Protein content of human T47D breast cancer cells (rows 1–327 of 5903)

T47D is a human breast cancer cell line of the luminal, oestrogen receptor–positive type. Whole-cell lysates were collected at several time points of experiments on hypoxia and on C48, a small-molecule inhibitor of KDM5 histone demethylases that raises H3K4me3 levels. This work belongs to a wider study of how hypoxia and H3K4me3 shift transcription start sites and reshape 5′UTRs. Samples from all time points are pooled here to describe what the cells contain overall.

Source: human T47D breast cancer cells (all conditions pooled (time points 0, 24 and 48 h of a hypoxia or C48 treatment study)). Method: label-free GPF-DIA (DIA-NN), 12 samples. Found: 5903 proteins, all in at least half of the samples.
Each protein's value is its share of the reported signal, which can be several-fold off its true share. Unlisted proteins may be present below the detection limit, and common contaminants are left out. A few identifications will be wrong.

rank	gene	protein id	description	abundance (%)	detected in
1	ACTB/ACTG1	P60709	Actin, cytoplasmic 1	2.9	12/12
2	H2BC12/H2BC5/H2BC4/…	O60814	Histone H2B type 1-K	2.3	12/12
3	H2AX	P16104	Histone H2AX	2	12/12
4	HSPB1	P04792	Heat shock protein beta-1	1.7	12/12
5	TUBA1C	Q9BQE3	Tubulin alpha-1C chain	1.6	12/12
6	KRT8	P05787	Keratin, type II cytoskeletal 8	1.5	12/12
7	PPIA	P62937	Peptidyl-prolyl cis-trans isomerase A	1.4	12/12
8	HSP90AA1	P07900	Heat shock protein HSP 90-alpha	1.3	12/12
9	H4C1	P62805	Histone H4	1.2	12/12
10	H3-3A	P84243	Histone H3.3	1.1	12/12
11	HSP90AB1	P08238	Heat shock protein HSP 90-beta	1	12/12
12	TUBB4B	P68371	Tubulin beta-4B chain	0.78	12/12
13	KRT19	P08727	Keratin, type I cytoskeletal 19	0.76	12/12
14	KRT18	P05783	Keratin, type I cytoskeletal 18	0.71	12/12
15	HSPA8	P11142	Heat shock cognate 71 kDa protein	0.67	12/12
16	EEF1A1/EEF1A1P5	P68104	Elongation factor 1-alpha 1	0.65	12/12
17	AGR2	O95994	Anterior gradient protein 2 homolog	0.62	12/12
18	PKM	P14618	Pyruvate kinase PKM	0.54	12/12
19	H1-2	P16403	Histone H1.2	0.48	12/12
20	HSPA1A/HSPA1B	P0DMV8	Heat shock 70 kDa protein 1A	0.47	12/12
21	H1-5	P16401	Histone H1.5	0.46	12/12
22	HNRNPA2B1	P22626	Heterogeneous nuclear ribonucleoproteins A2/B1	0.44	12/12
23	NPM1	P06748	Nucleophosmin	0.4	12/12
24	YWHAE	P62258	14-3-3 protein epsilon	0.4	12/12
25	AHNAK	Q09666	Neuroblast differentiation-associated protein AHNAK	0.4	12/12
26	RPS27A	P62979	Ubiquitin-ribosomal protein eS31 fusion protein	0.38	12/12
27	ANXA2	P07355	Annexin A2	0.32	12/12
28	ATP5F1A	P25705	ATP synthase F(1) complex subunit alpha, mitochondrial	0.3	12/12
29	FASN	P49327	Fatty acid synthase	0.3	12/12
30	CFL1	P23528	Cofilin-1	0.3	12/12
31	HSPA5	P11021	Endoplasmic reticulum chaperone BiP	0.29	12/12
32	ARF4	P18085	ADP-ribosylation factor 4	0.29	12/12
33	ATP5F1B	P06576	ATP synthase F(1) complex subunit beta, mitochondrial	0.29	12/12
34	HSPD1	P10809	60 kDa heat shock protein, mitochondrial	0.28	12/12
35	CRIP1	P50238	Cysteine-rich protein 1	0.28	12/12
36	PFN1	P07737	Profilin-1	0.27	12/12
37	RAN	P62826	GTP-binding nuclear protein Ran	0.27	12/12
38	EEF2	P13639	Elongation factor 2	0.26	12/12
39	TUBB	P07437	Tubulin beta chain	0.26	12/12
40	MDH2	P40926	Malate dehydrogenase, mitochondrial	0.26	12/12
41	HSP90B1	P14625	Endoplasmin	0.26	12/12
42	GAPDH	P04406	Glyceraldehyde-3-phosphate dehydrogenase	0.26	12/12
43	ARF1	P84077	ADP-ribosylation factor 1	0.26	12/12
44	NME1	P15531	Nucleoside diphosphate kinase A	0.26	12/12
45	RPL27A	P46776	Large ribosomal subunit protein uL15	0.25	12/12
46	ENO1	P06733	Alpha-enolase	0.25	12/12
47	TUBA4A	P68366	Tubulin alpha-4A chain	0.25	12/12
48	PRDX1	Q06830	Peroxiredoxin-1	0.24	12/12
49	HNRNPA1	P09651	Heterogeneous nuclear ribonucleoprotein A1	0.23	12/12
50	RPS28	P62857	Small ribosomal subunit protein eS28	0.23	12/12
51	PDIA3	P30101	Protein disulfide-isomerase A3	0.23	12/12
52	HSPA9	P38646	Stress-70 protein, mitochondrial	0.22	12/12
53	TRAP1	Q12931	Heat shock protein 75 kDa, mitochondrial	0.22	12/12
54	SLC25A5	P05141	ADP/ATP translocase 2	0.22	12/12
55	ALDOA	P04075	Fructose-bisphosphate aldolase A	0.22	12/12
56	EIF4A1	P60842	Eukaryotic initiation factor 4A-I	0.21	12/12
57	PRDX6	P30041	Peroxiredoxin-6	0.21	12/12
58	FKBP4	Q02790	Peptidyl-prolyl cis-trans isomerase FKBP4	0.21	12/12
59	EEF1G	P26641	Elongation factor 1-gamma	0.21	12/12
60	TAGLN2	P37802	Transgelin-2	0.2	12/12
61	H2BC26	Q8N257	Histone H2B type 3-B	0.2	12/12
62	GANAB	Q14697	Neutral alpha-glucosidase AB	0.19	12/12
63	HNRNPU	Q00839	Heterogeneous nuclear ribonucleoprotein U	0.19	12/12
64	RPSA	P08865	Small ribosomal subunit protein uS2	0.19	12/12
65	CTSD	P07339	Cathepsin D	0.19	12/12
66	RPL13	P26373	Large ribosomal subunit protein eL13	0.19	12/12
67	HSPE1	P61604	10 kDa heat shock protein, mitochondrial	0.18	12/12
68	RPL6	Q02878	Large ribosomal subunit protein eL6	0.18	12/12
69	TPM1	P09493	Tropomyosin alpha-1 chain	0.18	12/12
70	HNRNPK	P61978	Heterogeneous nuclear ribonucleoprotein K	0.18	12/12
71	H2AZ1/H2AZ2	P0C0S5	Histone H2A.Z	0.18	12/12
72	PGAM1	P18669	Phosphoglycerate mutase 1	0.17	12/12
73	MIF	P14174	Macrophage migration inhibitory factor	0.17	12/12
74	RPS9	P46781	Small ribosomal subunit protein uS4	0.17	12/12
75	RPS13	P62277	Small ribosomal subunit protein uS15	0.17	12/12
76	RPS3	P23396	Small ribosomal subunit protein uS3	0.17	12/12
77	RPS25	P62851	Small ribosomal subunit protein eS25	0.17	12/12
78	SLC25A3	Q00325	Solute carrier family 25 member 3	0.16	12/12
79	IDH2	P48735	Isocitrate dehydrogenase [NADP], mitochondrial	0.16	12/12
80	RACK1	P63244	Small ribosomal subunit protein RACK1	0.15	12/12
81	NCL	P19338	Nucleolin	0.15	12/12
82	EZR	P15311	Ezrin	0.15	12/12
83	RPS6	P62753	Small ribosomal subunit protein eS6	0.15	12/12
84	S100A6	P06703	Protein S100-A6	0.15	12/12
85	GSTM3	P21266	Glutathione S-transferase Mu 3	0.14	12/12
86	AHCY	P23526	Adenosylhomocysteinase	0.14	12/12
87	ATP5MG	O75964	ATP synthase F(0) complex subunit g, mitochondrial	0.14	12/12
88	RPS26	P62854	Small ribosomal subunit protein eS26	0.14	12/12
89	HNRNPC	P07910	Heterogeneous nuclear ribonucleoproteins C1/C2	0.14	12/12
90	PGK1	P00558	Phosphoglycerate kinase 1	0.14	12/12
91	LDHA	P00338	L-lactate dehydrogenase A chain	0.14	12/12
92	TUFM	P49411	Elongation factor Tu, mitochondrial	0.14	12/12
93	RPL38	P63173	Large ribosomal subunit protein eL38	0.14	12/12
94	PARK7	Q99497	Parkinson disease protein 7	0.14	12/12
95	RPL7	P18124	Large ribosomal subunit protein uL30	0.14	12/12
96	YWHAQ	P27348	14-3-3 protein theta	0.14	12/12
97	RPL11	P62913	Large ribosomal subunit protein uL5	0.14	12/12
98	DSTN	P60981	Destrin	0.13	12/12
99	CALR	P27797	Calreticulin	0.13	12/12
100	RPS4X	P62701	Small ribosomal subunit protein eS4, X isoform	0.13	12/12
101	ANXA5	P08758	Annexin A5	0.13	12/12
102	NME2	P22392	Nucleoside diphosphate kinase B	0.13	12/12
103	P4HB	P07237	Protein disulfide-isomerase	0.13	12/12
104	LMNA	P02545	Prelamin-A/C	0.13	12/12
105	STIP1	P31948	Stress-induced-phosphoprotein 1	0.13	12/12
106	CLIC1	O00299	Chloride intracellular channel protein 1	0.13	12/12
107	RPS3A	P61247	Small ribosomal subunit protein eS1	0.13	12/12
108	SFPQ	P23246	Splicing factor, proline- and glutamine-rich	0.13	12/12
109	NHERF1	O14745	Na(+)/H(+) exchange regulatory cofactor NHE-RF1	0.13	12/12
110	CKMT1A	P12532	Creatine kinase U-type, mitochondrial	0.12	12/12
111	TKT	P29401	Transketolase	0.12	12/12
112	MT-CO2	P00403	Cytochrome c oxidase subunit 2	0.12	12/12
113	RPL23A	P62750	Large ribosomal subunit protein uL23	0.12	12/12
114	NAP1L1	P55209	Nucleosome assembly protein 1-like 1	0.12	12/12
115	PCBP2	Q15366	Poly(rC)-binding protein 2	0.12	12/12
116	EIF4H	Q15056	Eukaryotic translation initiation factor 4H	0.12	12/12
117	RPS18	P62269	Small ribosomal subunit protein uS13	0.12	12/12
118	MACROH2A1	O75367	Core histone macro-H2A.1	0.12	12/12
119	YWHAG	P61981	14-3-3 protein gamma	0.12	12/12
120	PRDX2	P32119	Peroxiredoxin-2	0.11	12/12
121	RPS10	P46783	Small ribosomal subunit protein eS10	0.11	12/12
122	GSN	P06396	Gelsolin	0.11	12/12
123	RPL17	P18621	Large ribosomal subunit protein uL22	0.11	12/12
124	CCT8	P50990	T-complex protein 1 subunit theta	0.11	12/12
125	RPS2	P15880	Small ribosomal subunit protein uS5	0.11	12/12
126	CANX	P27824	Calnexin	0.11	12/12
127	RPL35	P42766	Large ribosomal subunit protein uL29	0.11	12/12
128	RPL12	P30050	Large ribosomal subunit protein uL11	0.11	12/12
129	RAB5C	P51148	Ras-related protein Rab-5C	0.11	12/12
130	C1QBP	Q07021	Complement component 1 Q subcomponent-binding protein, mitochondrial	0.11	12/12
131	FUS	P35637	RNA-binding protein FUS	0.11	12/12
132	RPL14	P50914	Large ribosomal subunit protein eL14	0.11	12/12
133	MYH9	P35579	Myosin-9	0.1	12/12
134	SET	Q01105	Protein SET	0.1	12/12
135	RHOA	P61586	Transforming protein RhoA	0.1	12/12
136	RPL35A	P18077	Large ribosomal subunit protein eL33	0.1	12/12
137	CCT3	P49368	T-complex protein 1 subunit gamma	0.1	12/12
138	RPS16	P62249	Small ribosomal subunit protein uS9	0.1	12/12
139	ATP5MF	P56134	ATP synthase F(0) complex subunit f, mitochondrial	0.1	12/12
140	GDI2	P50395	Rab GDP dissociation inhibitor beta	0.1	12/12
141	RPS7	P62081	Small ribosomal subunit protein eS7	0.1	12/12
142	PA2G4	Q9UQ80	Proliferation-associated protein 2G4	0.1	12/12
143	ANXA6	P08133	Annexin A6	0.099	12/12
144	RPS21	P63220	Small ribosomal subunit protein eS21	0.098	12/12
145	LASP1	Q14847	LIM and SH3 domain protein 1	0.098	12/12
146	RAB14	P61106	Ras-related protein Rab-14	0.098	12/12
147	VCP	P55072	Transitional endoplasmic reticulum ATPase	0.098	12/12
148	RPL3	P39023	Large ribosomal subunit protein uL3	0.098	12/12
149	RPL26	P61254	Large ribosomal subunit protein uL24	0.097	12/12
150	NACA	E9PAV3	Nascent polypeptide-associated complex subunit alpha, muscle-specific form	0.097	12/12
151	RPL21	P46778	Large ribosomal subunit protein eL21	0.096	12/12
152	CS	O75390	Citrate synthase, mitochondrial	0.096	12/12
153	VDAC3	Q9Y277	Non-selective voltage-gated ion channel VDAC3	0.096	12/12
154	PABPC1	P11940	Polyadenylate-binding protein 1	0.095	12/12
155	IMPDH2	P12268	Inosine-5'-monophosphate dehydrogenase 2	0.095	12/12
156	RPL18	Q07020	Large ribosomal subunit protein eL18	0.095	12/12
157	RPS11	P62280	Small ribosomal subunit protein uS17	0.094	12/12
158	RPL36	Q9Y3U8	Large ribosomal subunit protein eL36	0.094	12/12
159	RPS12	P25398	Small ribosomal subunit protein eS12	0.094	12/12
160	RPL32	P62910	Large ribosomal subunit protein eL32	0.093	12/12
161	PPIB	P23284	Peptidyl-prolyl cis-trans isomerase B	0.093	12/12
162	ATP5PO	P48047	ATP synthase peripheral stalk subunit OSCP, mitochondrial	0.092	12/12
163	EIF5A	P63241	Eukaryotic translation initiation factor 5A-1	0.092	12/12
164	ARHGDIA	P52565	Rho GDP-dissociation inhibitor 1	0.091	12/12
165	CSE1L	P55060	Exportin-2	0.09	12/12
166	MDH1	P40925	Malate dehydrogenase, cytoplasmic	0.089	12/12
167	UBA1	P22314	Ubiquitin-like modifier-activating enzyme 1	0.089	12/12
168	DDX39B	Q13838	Spliceosome RNA helicase DDX39B	0.089	12/12
169	RBBP7	Q16576	Histone-binding protein RBBP7	0.089	12/12
170	TPM3	P06753	Tropomyosin alpha-3 chain	0.088	12/12
171	LGALS1	P09382	Galectin-1	0.088	12/12
172	RPS19	P39019	Small ribosomal subunit protein eS19	0.088	12/12
173	RPL22	P35268	Large ribosomal subunit protein eL22	0.086	12/12
174	RPL23	P62829	Large ribosomal subunit protein uL14	0.086	12/12
175	RPL30	P62888	Large ribosomal subunit protein eL30	0.086	12/12
176	RPLP2	P05387	Large ribosomal subunit protein P2	0.085	12/12
177	RPL34	P49207	Large ribosomal subunit protein eL34	0.085	12/12
178	RPS23	P62266	Small ribosomal subunit protein uS12	0.085	12/12
179	TRIM28	Q13263	Transcription intermediary factor 1-beta	0.085	12/12
180	RPL8	P62917	Large ribosomal subunit protein uL2	0.083	12/12
181	RPS24	P62847	Small ribosomal subunit protein eS24	0.083	12/12
182	YBX1	P67809	Y-box-binding protein 1	0.083	12/12
183	RPS14	P62263	Small ribosomal subunit protein uS11	0.083	12/12
184	HSD17B10	Q99714	3-hydroxyacyl-CoA dehydrogenase type-2	0.082	12/12
185	VDAC2	P45880	Non-selective voltage-gated ion channel VDAC2	0.082	12/12
186	YWHAB	P31946	14-3-3 protein beta/alpha	0.081	12/12
187	RPS5	P46782	Small ribosomal subunit protein uS7	0.081	12/12
188	SRSF2	Q01130	Serine/arginine-rich splicing factor 2	0.081	12/12
189	RAB1A	P62820	Ras-related protein Rab-1A	0.08	12/12
190	RPL15	P61313	Large ribosomal subunit protein eL15	0.08	12/12
191	HNRNPDL	O14979	Heterogeneous nuclear ribonucleoprotein D-like	0.08	12/12
192	RPS8	P62241	Small ribosomal subunit protein eS8	0.08	12/12
193	NONO	Q15233	Non-POU domain-containing octamer-binding protein	0.08	12/12
194	RPL7A	P62424	Large ribosomal subunit protein eL8	0.079	12/12
195	FLNB	O75369	Filamin-B	0.079	12/12
196	RPL19	P84098	Large ribosomal subunit protein eL19	0.079	12/12
197	PGD	P52209	6-phosphogluconate dehydrogenase, decarboxylating	0.079	12/12
198	XRCC5	P13010	X-ray repair cross-complementing protein 5	0.078	12/12
199	PCNA	P12004	Proliferating cell nuclear antigen	0.078	12/12
200	APRT	P07741	Adenine phosphoribosyltransferase	0.078	12/12
201	H2AC21	Q8IUE6	Histone H2A type 2-B	0.077	12/12
202	CCT6A	P40227	T-complex protein 1 subunit zeta	0.077	12/12
203	HNRNPM	P52272	Heterogeneous nuclear ribonucleoprotein M	0.077	12/12
204	HNRNPF	P52597	Heterogeneous nuclear ribonucleoprotein F	0.077	12/12
205	RPN1	P04843	Dolichyl-diphosphooligosaccharide--protein glycosyltransferase subunit 1	0.076	12/12
206	RPLP0	P05388	Large ribosomal subunit protein uL10	0.076	12/12
207	LRRC59	Q96AG4	Leucine-rich repeat-containing protein 59	0.076	12/12
208	SRSF1	Q07955	Serine/arginine-rich splicing factor 1	0.075	12/12
209	RPL24	P83731	Large ribosomal subunit protein eL24	0.075	12/12
210	KYNU	Q16719	Kynureninase	0.075	12/12
211	FAU	P62861	Ubiquitin-like FUBI-ribosomal protein eS30 fusion protein	0.075	12/12
212	CCT4	P50991	T-complex protein 1 subunit delta	0.074	12/12
213	HNRNPA3	P51991	Heterogeneous nuclear ribonucleoprotein A3	0.074	12/12
214	RPL31	P62899	Large ribosomal subunit protein eL31	0.074	12/12
215	ACLY	P53396	ATP-citrate synthase	0.074	12/12
216	DHX9	Q08211	ATP-dependent RNA helicase A	0.074	12/12
217	HNRNPH1	P31943	Heterogeneous nuclear ribonucleoprotein H	0.072	12/12
218	CAPZB	P47756	F-actin-capping protein subunit beta	0.072	12/12
219	ACTA1	P68133	Actin, alpha skeletal muscle	0.072	12/12
220	TCP1	P17987	T-complex protein 1 subunit alpha	0.072	12/12
221	DDX5	P17844	Probable ATP-dependent RNA helicase DDX5	0.071	12/12
222	EEF1D	P29692	Elongation factor 1-delta	0.071	12/12
223	CTTN	Q14247	Src substrate cortactin	0.071	12/12
224	AHSA1	O95433	Activator of 90 kDa heat shock protein ATPase homolog 1	0.071	12/12
225	FKBP3	Q00688	Peptidyl-prolyl cis-trans isomerase FKBP3	0.071	12/12
226	UBE2N	P61088	Ubiquitin-conjugating enzyme E2 N	0.07	12/12
227	REEP5	Q00765	Receptor expression-enhancing protein 5	0.07	12/12
228	XRCC6	P12956	X-ray repair cross-complementing protein 6	0.07	12/12
229	RPL5	P46777	Large ribosomal subunit protein uL18	0.07	12/12
230	TMED9	Q9BVK6	Transmembrane emp24 domain-containing protein 9	0.07	12/12
231	ACTN4	O43707	Alpha-actinin-4	0.07	12/12
232	SRSF3	P84103	Serine/arginine-rich splicing factor 3	0.069	12/12
233	RPL4	P36578	Large ribosomal subunit protein uL4	0.069	12/12
234	KPNB1	Q14974	Importin subunit beta-1	0.069	12/12
235	BANF1	O75531	Barrier-to-autointegration factor	0.069	12/12
236	SERPINH1	P50454	Serpin H1	0.069	12/12
237	ZNF324	O75467	Zinc finger protein 324A	0.069	10/12
238	COX5B	P10606	Cytochrome c oxidase subunit 5B, mitochondrial	0.068	12/12
239	RTN4	Q9NQC3	Reticulon-4	0.068	12/12
240	PSMC6	P62333	26S proteasome regulatory subunit 10B	0.068	12/12
241	CLTC	Q00610	Clathrin heavy chain 1	0.068	12/12
242	RPL18A	Q02543	Large ribosomal subunit protein eL20	0.068	12/12
243	PHGDH	O43175	D-3-phosphoglycerate dehydrogenase	0.068	12/12
244	PSMA7	O14818	Proteasome subunit alpha type-7	0.067	12/12
245	CAPZA1	P52907	F-actin-capping protein subunit alpha-1	0.067	12/12
246	RPL10A	P62906	Large ribosomal subunit protein uL1	0.067	12/12
247	EIF2S1	P05198	Eukaryotic translation initiation factor 2 subunit 1	0.067	12/12
248	PDCD6IP	Q8WUM4	Programmed cell death 6-interacting protein	0.067	12/12
249	MYL6	P60660	Myosin light polypeptide 6	0.067	12/12
250	PSMC3	P17980	26S proteasome regulatory subunit 6A	0.066	12/12
251	SURF4	O15260	Surfeit locus protein 4	0.066	12/12
252	G3BP1	Q13283	Ras GTPase-activating protein-binding protein 1	0.066	12/12
253	CCT2	P78371	T-complex protein 1 subunit beta	0.066	12/12
254	EIF2S3	P41091	Eukaryotic translation initiation factor 2 subunit 3	0.066	12/12
255	CDV3	Q9UKY7	Protein CDV3 homolog	0.066	12/12
256	TFRC	P02786	Transferrin receptor protein 1	0.065	12/12
257	PTGES3	Q15185	Prostaglandin E synthase 3	0.064	12/12
258	PPP2CA	P67775	Serine/threonine-protein phosphatase 2A catalytic subunit alpha isoform	0.064	12/12
259	GMPS	P49915	GMP synthase [glutamine-hydrolyzing]	0.063	12/12
260	RPS20	P60866	Small ribosomal subunit protein uS10	0.063	12/12
261	ATIC	P31939	Bifunctional purine biosynthesis protein ATIC	0.063	12/12
262	RAB18	Q9NP72	Ras-related protein Rab-18	0.063	12/12
263	PPA1	Q15181	Inorganic pyrophosphatase	0.063	12/12
264	CALM1/CALM2/CALM3	P0DP23	Calmodulin-1	0.063	12/12
265	NAP1L4	Q99733	Nucleosome assembly protein 1-like 4	0.063	12/12
266	TXN	P10599	Thioredoxin	0.063	12/12
267	EEF1B2	P24534	Elongation factor 1-beta	0.063	12/12
268	COX4I1	P13073	Cytochrome c oxidase subunit 4 isoform 1, mitochondrial	0.062	12/12
269	MYL9	P24844	Myosin regulatory light polypeptide 9	0.062	12/12
270	PSMA4	P25789	Proteasome subunit alpha type-4	0.062	12/12
271	PAK2	Q13177	Serine/threonine-protein kinase PAK 2	0.062	12/12
272	CCT7	Q99832	T-complex protein 1 subunit eta	0.061	12/12
273	PRKCSH	P14314	Glucosidase 2 subunit beta	0.061	12/12
274	MTHFD1	P11586	C-1-tetrahydrofolate synthase, cytoplasmic	0.061	12/12
275	HDGF	P51858	Hepatoma-derived growth factor	0.061	12/12
276	PRDX3	P30048	Thioredoxin-dependent peroxide reductase, mitochondrial	0.061	12/12
277	PAICS	P22234	Bifunctional phosphoribosylaminoimidazole carboxylase/phosphoribosylaminoimidazole succinocarboxamide synthetase	0.061	12/12
278	SUB1	P53999	Activated RNA polymerase II transcriptional coactivator p15	0.06	12/12
279	PTBP1	P26599	Polypyrimidine tract-binding protein 1	0.06	12/12
280	CRIP2	P52943	Cysteine-rich protein 2	0.06	12/12
281	RPL27	P61353	Large ribosomal subunit protein eL27	0.06	12/12
282	MARS1	P56192	Methionine--tRNA ligase, cytoplasmic	0.06	12/12
283	SYNCRIP	O60506	Heterogeneous nuclear ribonucleoprotein Q	0.06	12/12
284	LGALS3	P17931	Galectin-3	0.059	12/12
285	TALDO1	P37837	Transaldolase	0.059	12/12
286	EIF6	P56537	Eukaryotic translation initiation factor 6	0.059	12/12
287	LRPPRC	P42704	Leucine-rich PPR motif-containing protein, mitochondrial	0.059	12/12
288	CRABP2	P29373	Cellular retinoic acid-binding protein 2	0.058	12/12
289	RUVBL1	Q9Y265	RuvB-like 1	0.058	12/12
290	CDK1	P06493	Cyclin-dependent kinase 1	0.058	12/12
291	GART	P22102	Trifunctional purine biosynthetic protein adenosine-3	0.058	12/12
292	ANP32A	P39687	Acidic leucine-rich nuclear phosphoprotein 32 family member A	0.058	12/12
293	PSME3	P61289	Proteasome activator complex subunit 3	0.057	12/12
294	COX6C	P09669	Cytochrome c oxidase subunit 6C	0.057	12/12
295	ACAT1	P24752	Acetyl-CoA acetyltransferase, mitochondrial	0.057	12/12
296	PLEC	Q15149	Plectin	0.057	12/12
297	MGST1	P10620	Microsomal glutathione S-transferase 1	0.057	12/12
298	FEN1	P39748	Flap endonuclease 1	0.057	12/12
299	STMN1	P16949	Stathmin	0.056	12/12
300	RPL28	P46779	Large ribosomal subunit protein eL28	0.056	12/12
301	RPS27	P42677	Small ribosomal subunit protein eS27	0.055	10/12
302	EIF4B	P23588	Eukaryotic translation initiation factor 4B	0.055	12/12
303	PRKDC	P78527	DNA-dependent protein kinase catalytic subunit	0.055	12/12
304	TMEM109	Q9BVC6	Voltage-gated monoatomic cation channel TMEM109	0.055	12/12
305	PARP1	P09874	Poly [ADP-ribose] polymerase 1	0.054	12/12
306	HDAC1	Q13547	Histone deacetylase 1	0.054	12/12
307	DPM1	O60762	Dolichol-phosphate mannosyltransferase subunit 1	0.054	12/12
308	RAD23B	P54727	UV excision repair protein RAD23 homolog B	0.053	12/12
309	FH	P07954	Fumarate hydratase, mitochondrial	0.053	12/12
310	SERBP1	Q8NC51	SERPINE1 mRNA-binding protein 1	0.053	12/12
311	PDCD4	Q53EL6	Programmed cell death protein 4	0.053	12/12
312	YWHAZ	P63104	14-3-3 protein zeta/delta	0.053	12/12
313	LMNB1	P20700	Lamin-B1	0.053	12/12
314	QARS1	P47897	Glutamine--tRNA ligase	0.053	12/12
315	ACAT2	Q9BWD1	Acetyl-CoA acetyltransferase, cytosolic	0.053	12/12
316	SHMT2	P34897	Serine hydroxymethyltransferase, mitochondrial	0.053	12/12
317	RAB11B	Q15907	Ras-related protein Rab-11B	0.052	12/12
318	ESYT1	Q9BSJ8	Extended synaptotagmin-1	0.052	12/12
319	ABHD14B	Q96IU4	Putative protein-lysine deacylase ABHD14B	0.052	12/12
320	BZW1	Q7L1Q6	eIF5-mimic protein 2	0.052	12/12
321	ATP5F1C	P36542	ATP synthase F(1) complex subunit gamma, mitochondrial	0.052	12/12
322	PSME1	Q06323	Proteasome activator complex subunit 1	0.052	12/12
323	S100A11	P31949	Protein S100-A11	0.052	12/12
324	DDX21	Q9NR30	Nucleolar RNA helicase 2	0.052	12/12
325	COX7A2	P14406	Cytochrome c oxidase subunit 7A2, mitochondrial	0.052	12/12
326	CPNE3	O75131	Copine-3	0.052	12/12
327	RAB15	P59190	Ras-related protein Rab-15	0.051	7/12

The most abundant proteins are the usual core of a cultured epithelial cell: cytoplasmic actin, core and linker histones, tubulins, HSP90 and HSP70 chaperones, and translation elongation factors. Keratins 8, 18 and 19 and the secretory-pathway protein AGR2 rank highly, which fits the luminal epithelial character of this line. Values are each protein's share of the total measured protein intensity, not absolute amounts. The replicates are repeated cultures of a single cell line, not independent individuals.